C25F9.4 – SNF2 N-terminal domain-containing protein in Caenorhabditis elegans

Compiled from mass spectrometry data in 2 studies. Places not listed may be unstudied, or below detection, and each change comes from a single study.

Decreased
• whole L1 larvae of Caenorhabditis elegans (wild type N2) | UV-B (60 mJ/cm2, 6 h) vs mock treatment | 1.8x (n=5)
• whole L1 larvae of Caenorhabditis elegans lin-52(n771) mutants | UV-B (60 mJ/cm2, 6 h) vs mock treatment | 1.7x (n=5)

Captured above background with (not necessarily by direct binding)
• oligo(dT) pull-downs from young adult wild-type Caenorhabditis elegans worms | UV-crosslinked vs non-crosslinked oligo(dT) capture, wild type | quantified only in WT crosslinked (n=2)